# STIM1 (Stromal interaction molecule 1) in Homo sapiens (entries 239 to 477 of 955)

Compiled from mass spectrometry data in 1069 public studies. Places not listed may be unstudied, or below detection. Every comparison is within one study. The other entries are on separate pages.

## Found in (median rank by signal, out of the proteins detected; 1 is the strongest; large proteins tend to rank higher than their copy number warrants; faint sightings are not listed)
  iPSC-derived microglia; no. 2000 of 6500 (3 studies, 1900 to 2900)
  iPSC-derived macrophages; no. 1700 of 4500 (4 studies, 730 to 2600)
  Caki-2 cells; no. 1400 of 3300 (1 study)
  Panc-1 cells; no. 2000 of 6600 (5 studies, 1900 to 2600)
  Flp-In T-REx 293 cells; no. 2300 of 8300 (1 study)
  HEL cells; no. 1800 of 5500 (1 study)
  MCF10A cells; no. 2000 of 6300 (7 studies, 780 to 3000)
  pancreatic neuroendocrine neoplasm; no. 2100 of 7000 (1 study)
  spleen; no. 1400 of 3200 (1 study)
  LS180 cells; no. 2600 of 11000 (1 study)
  BJ fibroblasts; no. 1200 of 2500 (1 study)
  iPSC-derived myoblasts; no. 1900 of 5700 (1 study)
  THP-1 macrophages; no. 1900 of 5500 (7 studies, 760 to 3100)
  colorectal cancer organoids; no. 2000 of 6200 (3 studies, 1500 to 2100)
  midbrain organoids; no. 2000 of 6300 (1 study)
  granulosa cells; no. 1700 of 4600 (3 studies, 1600 to 2200)
  podocytes; no. 1400 of 2900 (1 study)
  MDA-MB-468 cells; no. 2000 of 6200 (4 studies, 1300 to 2500)
  MEL202 R625G-DEG cells; no. 2200 of 7900 (1 study)
  A549 cells (Homo sapiens with Human adenovirus C serotype 5); no. 1900 of 5600 (1 study)
  RCC4 cells; no. 2000 of 6300 (1 study)
  skin tumor; no. 2000 of 6500 (1 study)
  gastric cancer cell lines; no. 2200 of 7500 (1 study)
  iPSC-derived midbrain dopaminergic neurons; no. 2100 of 6800 (2 studies, 2000 to 2200)
  RS4;11 cells; no. 1900 of 5800 (1 study)
  diffuse intrinsic pontine glioma cells; no. 1600 of 3800 (1 study)
  K562 cells; no. 2000 of 6200 (20 studies, middle half 1600 to 2400)
  prostate cancer organoids; no. 2200 of 7100 (1 study)
  THP-1 cells (Homo sapiens with Mycobacterium marinum); no. 1400 of 3100 (1 study)
  MV4-11 cells; no. 2100 of 6700 (5 studies, 2000 to 3200)
  mobilized peripheral blood CD34+ cells; no. 2300 of 8300 (1 study)
  cervical squamous cell carcinoma cells; no. 2000 of 6300 (1 study)
  pancreas; no. 1700 of 4400 (4 studies, 1500 to 2000)
  epidermis; no. 1200 of 2200 (2 studies, 820 to 1600)
  pelvis bone marrow; no. 1900 of 5500 (1 study)
  Caco-2 cells (Homo sapiens with Severe acute respiratory syndrome coronavirus 2); no. 1800 of 5100 (4 studies, 1600 to 2300)
  soleus muscle; no. 1800 of 4700 (2 studies, 1200 to 2400)
  keratinocytes; no. 1600 of 3900 (4 studies, 1400 to 1800)
  KBM-7 cells; no. 2300 of 7500 (1 study)
  HFE145 cells; no. 1300 of 2400 (1 study)
  DLD-1 cells; no. 2300 of 7800 (4 studies, 1900 to 2700)
  NB4 cells; no. 1800 of 4900 (2 studies, 1300 to 2300)
  NCI-H292 cells; no. 1200 of 2000 (1 study)
  cultured adipocytes; no. 2000 of 6000 (1 study)
  UPMM3 cells; no. 1500 of 3200 (1 study)
  OCI-AML5 cells; no. 2000 of 5900 (1 study)
  RPTEC/TERT1 cells; no. 1700 of 4000 (1 study)
  cardiac fibroblasts; no. 1600 of 3900 (1 study)
  MDA-MB-231 cells; no. 1800 of 4700 (29 studies, middle half 1600 to 2300)
  brown adipocytes; no. 1400 of 3100 (1 study)
  colon mucosa; no. 1700 of 4200 (3 studies, 1500 to 2300)
  A549 cells (Homo sapiens with Severe acute respiratory syndrome coronavirus 2); no. 1700 of 4100 (4 studies, 1500 to 2100)
  perirhinal cortex; no. 1800 of 4900 (1 study)
  hippocampus; no. 1700 of 4200 (3 studies, 180 to 2500)
  A549-hACE2 cells; no. 2100 of 6700 (1 study)
  temporal cortex; no. 1800 of 4800 (2 studies, 1800 to 1900)
  OPM-2 cells; no. 2400 of 8100 (1 study)
  peripheral blood leukocytes; no. 1700 of 4100 (1 study)
  visceral adipose tissue; no. 1300 of 2400 (2 studies, 1200 to 1400)
  cardiac microtissue; no. 1500 of 3300 (1 study)
  exocrine pancreas; no. 2000 of 5800 (2 studies, 1800 to 2200)
  KGN cells; no. 1800 of 4600 (2 studies, 1500 to 2100)
  OV81.2 cells; no. 2300 of 7200 (1 study)
  adrenal gland; no. 2100 of 6300 (3 studies, 2000 to 3400)
  NCI-H1568 cells; no. 2200 of 7200 (1 study)
  neuroepithelial stem cells; no. 1500 of 3200 (1 study)
  osteoblasts; no. 2200 of 7100 (1 study)
  SW620 cells; no. 2200 of 6700 (4 studies, 1700 to 2800)
  cardiac endothelial cells; no. 2500 of 8400 (1 study)
  SCaBER cells; no. 2000 of 5400 (1 study)
  monocyte-derived mature dendritic cells (Homo sapiens with Human alphaherpesvirus 2); no. 1700 of 3900 (1 study)
  KM12L4a cells; no. 2000 of 5600 (1 study)
  A549-hACE2 cells (Homo sapiens with Severe acute respiratory syndrome coronavirus 2); no. 2200 of 6700 (1 study)
  SUM159PT cells; no. 2000 of 5600 (4 studies, 1800 to 3200)
  prefrontal cortex; no. 2500 of 8500 (1 study)
  mature monocyte-derived dendritic cells (Homo sapiens with human herpesvirus 2); no. 1700 of 3800 (1 study)
  intestinal epithelial cell monolayers; no. 2000 of 5500 (1 study)
  thyroid; no. 1200 of 2100 (2 studies, 1100 to 1400)
  vertebra; no. 2100 of 5700 (1 study)
  monocyte-derived mature dendritic cells; no. 1700 of 3900 (1 study)
  cancer cell lines; no. 2300 of 6900 (2 studies, 2100 to 2500)
  brain organoids (Homo sapiens with Oropouche virus); no. 2000 of 5200 (1 study)
  heart left ventricle; no. 2000 of 5500 (3 studies, 620 to 2700)
  22Rv1 cells; no. 2000 of 5200 (7 studies, 1500 to 3700)
  dermal fibroblasts; no. 2000 of 5300 (10 studies, middle half 1600 to 2600)
  cholangiocytes; no. 2400 of 7500 (1 study)
  valve interstitial cells; no. 2400 of 7600 (1 study)
  EOL-1 cells; no. 2100 of 5900 (1 study)
  T2 cells; no. 1900 of 4700 (1 study)
  UPMM2 cells; no. 1500 of 3000 (1 study)
  glioblastoma cells; no. 2200 of 6400 (5 studies, 1500 to 2900)
  breast tumor; no. 1800 of 4000 (4 studies, 1600 to 2900)
  CD8+ T cells; no. 1400 of 2600 (3 studies, 1300 to 1600)
  kidney endothelial cells; no. 2600 of 8500 (1 study)
  U2OS cells; no. 2400 of 7400 (9 studies, middle half 2100 to 3700)
  brain microvascular endothelial cells; no. 2000 of 5300 (3 studies, 1700 to 2600)
  monocyte-derived mature dendritic cells (Homo sapiens with Human alphaherpesvirus 1); no. 1800 of 3900 (1 study)
  LNCaP AI cells; no. 2300 of 6700 (1 study)
  dermal lymphatic endothelial cells; no. 1900 of 4600 (1 study)
  cerebral cortex; no. 2100 of 5500 (4 studies, 1500 to 2400)
  PC-3 cells; no. 2200 of 5800 (10 studies, middle half 2000 to 2300)
  HEK293 cells; no. 2400 of 7100 (31 studies, middle half 1900 to 3100)
  AML blasts; no. 2200 of 5800 (2 studies, 1200 to 3200)
  skull; no. 2000 of 5100 (1 study)
  monocyte-derived dendritic cells; no. 1300 of 2100 (1 study)
  pancreatic tumor epithelium; no. 1600 of 3200 (1 study)
  HEK293T cells (Homo sapiens with Severe acute respiratory syndrome coronavirus 2); no. 2100 of 5200 (1 study)
  lung endothelial cells; no. 2700 of 8500 (1 study)
  ovarian tumor; no. 2500 of 7300 (3 studies, 1300 to 3100)
  skull bone marrow; no. 1900 of 4300 (1 study)
  Caco-2 cells; no. 2000 of 4900 (4 studies, 1500 to 2500)
  interventricular septum; no. 2100 of 5400 (1 study)
  GP2d cells; no. 2300 of 6200 (1 study)
  intestine; no. 1400 of 2200 (1 study)
  osteosarcoma cells; no. 2500 of 7100 (1 study)
  colorectal tumor; no. 2400 of 7000 (2 studies, 2300 to 2600)
  A549-ACE2 cells (Homo sapiens with Severe acute respiratory syndrome-related coronavirus); no. 2200 of 5700 (1 study)
  iPSC-derived cardioids; no. 2000 of 4600 (1 study)
  TEX cells; no. 2400 of 6800 (1 study)
  skin fibroblasts; no. 1800 of 3900 (8 studies, middle half 1600 to 2300)
  neural progenitor cells; no. 2500 of 7500 (2 studies, 970 to 4100)
  thymus; no. 1600 of 3100 (1 study)
  OMM2.3 cells; no. 1700 of 3300 (1 study)
  colon submucosa/wall; no. 1600 of 3000 (1 study)
  umbilical cord blood; no. 1400 of 2200 (1 study)
  lung; no. 2000 of 4700 (7 studies, 1400 to 2700)
  aortic endothelial cells; no. 2300 of 6100 (2 studies, 1500 to 3200)
  blood outgrowth endothelial cells; no. 2700 of 8300 (1 study)
  HBLAK cells; no. 1500 of 2400 (1 study)
  HepaRG cells; no. 1400 of 2300 (2 studies, 1300 to 1500)
  293T cells; no. 2600 of 7600 (1 study)
  melanoma tumor; no. 1600 of 2700 (1 study)
  lymph node; no. 1300 of 2000 (1 study)
  Ewing sarcoma cells; no. 2600 of 7300 (1 study)
  Caki-1 cells; no. 1700 of 3400 (1 study)
  pancreatic tumor stroma; no. 1300 of 1900 (1 study)
  hCMEC/D3 cells; no. 2200 of 5500 (2 studies, 2000 to 2400)
  hTERT-BJ-5ta fibroblasts; no. 1500 of 2300 (1 study)
  iPSC-derived cortical neurons; no. 2200 of 5500 (2 studies, 1900 to 2500)
  RKO cells; no. 2300 of 5900 (7 studies, 2100 to 3700)
  VCaP cells; no. 2400 of 6300 (2 studies, 2300 to 2600)
  Huh7 cells; no. 2600 of 7400 (9 studies, middle half 1800 to 2800)
  OE33 cells; no. 2100 of 4600 (2 studies, 2000 to 2100)
  293T cells (Homo sapiens with Severe acute respiratory syndrome coronavirus 2); no. 2700 of 7600 (1 study)
  LM3 cells; no. 2200 of 5300 (1 study)
  Ramos cells; no. 2500 of 6600 (3 studies, 1700 to 2600)
  prostate tumor orthograft (Homo sapiens with Mus musculus); no. 1700 of 3000 (1 study)
  HT-29 cells; no. 2600 of 7500 (5 studies, 1600 to 3300)
  HEK293T cells; no. 2400 of 6200 (29 studies, middle half 1700 to 2900)
  myoblasts (Homo sapiens with Zika virus); no. 1800 of 3300 (1 study)
  mature monocyte-derived dendritic cells; no. 1900 of 3800 (1 study)
  entorhinal cortex; no. 2100 of 4800 (1 study)
  femoral artery; no. 1900 of 3600 (1 study)
  fibroblasts (Homo sapiens with Murine respirovirus); no. 2600 of 7300 (1 study)
  ERα-CALUX cells; no. 2100 of 4700 (1 study)
  U937 cells; no. 2400 of 5800 (5 studies, 1500 to 2900)
  mature monocyte-derived dendritic cells (Homo sapiens with human herpesvirus 1); no. 1900 of 3800 (1 study)
  U1 cells (Homo sapiens with Human immunodeficiency virus 1); no. 2500 of 6400 (1 study)
  HT-1080 cells; no. 2500 of 6600 (4 studies, 1800 to 3300)
  bone marrow stromal cells; no. 1700 of 2800 (2 studies, 1100 to 2300)
  colorectal adenoma; no. 2500 of 6300 (2 studies, 1800 to 3100)
  GSC456 glioblastoma stem cells; no. 2600 of 7000 (1 study)
  OECM-1 cells; no. 2500 of 6700 (1 study)
  patient-derived tumoroids; no. 2500 of 6600 (1 study)
  coronary artery endothelial cells; no. 2200 of 4800 (1 study)
  SNU-387 cells; no. 2500 of 6300 (2 studies, 1900 to 3100)
  hepatocyte-like cells; no. 1800 of 3300 (1 study)
  SCC61 cells; no. 1800 of 3300 (1 study)
  glioblastoma tumor; no. 1800 of 3100 (1 study)
  Tig120 fibroblasts; no. 1800 of 3500 (1 study)
  brain; no. 2200 of 5100 (3 studies, 2200 to 2500)
  pancreatic cancer cells; no. 2500 of 6300 (3 studies, 2300 to 3300)
  induced hepatocytes; no. 2400 of 5900 (1 study)
  white matter; no. 2600 of 6900 (1 study)
  jejunal enterocytes; no. 2500 of 6200 (1 study)
  cardiac organoids; no. 2200 of 5000 (2 studies, 1900 to 2600)
  EA.hy926 cells; no. 2800 of 7900 (2 studies, 2700 to 2900)
  dermal microvascular endothelial cells; no. 2600 of 6700 (2 studies, 2500 to 2700)
  SK-N-BE(2) cells; no. 2600 of 6600 (2 studies, 2200 to 2900)
  colon; no. 2100 of 4400 (7 studies, 1600 to 3000)
  hTERT RPE-1 cells; no. 2700 of 7100 (3 studies, 2300 to 3900)
  ovarian carcinoma; no. 2100 of 4400 (1 study)
  amniotic fluid cells; no. 1700 of 2700 (1 study)
  gingival crevicular fluid (Homo sapiens with microbial community); no. 1600 of 2500 (1 study)
  trophoblast stem cells; no. 2300 of 5200 (2 studies, 900 to 3800)
  NCI-H838 cells; no. 1800 of 3100 (1 study)
  myoblasts; no. 1900 of 3400 (1 study)
  jejunal enteroids; no. 2600 of 6700 (1 study)
  HepAD38 cells; no. 2100 of 4400 (1 study)
  fibroblasts; no. 2700 of 7000 (4 studies, 2400 to 2800)
  oral squamous cell carcinoma; no. 2200 of 4600 (1 study)
  T-REx-293 cells; no. 2700 of 7100 (2 studies, 2700 to 2800)
  endothelial cells; no. 2100 of 4300 (1 study)
  HUVEC; no. 2600 of 6500 (5 studies, 1100 to 3500)
  Burkitt lymphoma tumor; no. 2300 of 4900 (1 study)
  olfactory mucosa; no. 1900 of 3300 (1 study)
  SCC13 cells; no. 2100 of 4400 (1 study)
  SF188 cells; no. 1700 of 2800 (1 study)
  skeletal muscle myotubes; no. 1900 of 3600 (1 study)
  intestinal organoid monolayers (Homo sapiens with microbial community); no. 2600 of 6300 (1 study)
  ReN-derived astrocytes; no. 1600 of 2300 (1 study)
  chronic lymphocytic leukemia cells; no. 2000 of 3600 (2 studies, 1500 to 2500)
  honeycomb cyst airway; no. 1900 of 3500 (1 study)
  JeKo-1 cells; no. 2400 of 5500 (1 study)
  KM12SM cells; no. 2700 of 6700 (1 study)
  tonsil; no. 2300 of 5000 (1 study)
  kidney cortex; no. 2600 of 6200 (1 study)
  1321N1 cells; no. 3400 of 11000 (1 study)
  MOLT-4 cells; no. 2600 of 6100 (1 study)
  motor cortex; no. 1800 of 3000 (1 study)
  HPAF-II cells; no. 2300 of 4900 (1 study)
  gingival fibroblasts (Homo sapiens with Human alphaherpesvirus 1); no. 2400 of 5200 (1 study)
  Kasumi-1 cells; no. 2400 of 5200 (2 studies, 2100 to 2700)
  liver endothelial cells; no. 3100 of 8400 (1 study)
  pleura; no. 2500 of 5500 (1 study)
  1BR3-hTERT cells; no. 2900 of 7400 (1 study)
  mitral valve; no. 1800 of 3000 (1 study)
  urinary bladder; no. 2300 of 4600 (1 study)
  low-grade serous ovarian cancer cells; no. 1900 of 3400 (1 study)
  vertebra bone marrow; no. 2500 of 5400 (1 study)
  3D bone model; no. 1900 of 3300 (1 study)
  RC-K8 cells; no. 3000 of 7800 (1 study)
  HSMM-C3 cells; no. 2200 of 4100 (1 study)
  ileum; no. 2000 of 3500 (1 study)
  Huh7 cells (Homo sapiens with Severe acute respiratory syndrome coronavirus 2); no. 2600 of 5900 (2 studies)
  myocardium; no. 2600 of 6000 (1 study)
  lung microvascular endothelial cells; no. 2300 of 4600 (1 study)
  NCI-H2030 cells; no. 2500 of 5600 (2 studies, 2000 to 3100)
  DU145 cells; no. 2700 of 6200 (2 studies, 1900 to 3500)
  HFFF-TERT fibroblasts (Homo sapiens with human cytomegalovirus); no. 2600 of 5800 (1 study)
  A549-ACE2 cells (Homo sapiens with Severe acute respiratory syndrome coronavirus 2); no. 2600 of 5700 (3 studies, 2200 to 3100)
  hepatic progenitor cells; no. 2000 of 3400 (1 study)
  intermediate monocytes; no. 2200 of 4100 (1 study)
  OKF6/TERT1 cells; no. 2200 of 4100 (1 study)
  ECRF24 cells; no. 2000 of 3300 (1 study)
  SNU-C5 cells (Homo sapiens with Escherichia coli); no. 3300 of 9100 (1 study)
  MFM223 and MDA-MB-231 cells; no. 2900 of 6900 (1 study)
  SEM cells; no. 3200 of 8100 (1 study)
  low-density neutrophils; no. 2000 of 3200 (1 study)